# peptidyl-prolyl cis-trans isomerase, putative (PBANKA_0932200), Plasmodium berghei

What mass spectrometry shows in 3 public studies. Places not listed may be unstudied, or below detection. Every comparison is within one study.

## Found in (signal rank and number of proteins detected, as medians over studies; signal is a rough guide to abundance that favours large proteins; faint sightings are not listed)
* schizonts [no. 39 of 1800 (1 study)]
* zygotes [no. 47 of 1200 (1 study)]
* salivary gland (Anopheles gambiae with Plasmodium berghei) [no. 1000 of 3000 (1 study)]

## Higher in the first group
* salivary glands of adult female Anopheles gambiae mosquitoes | Plasmodium berghei infection vs uninfected | quantified only in P. berghei infected (n=3)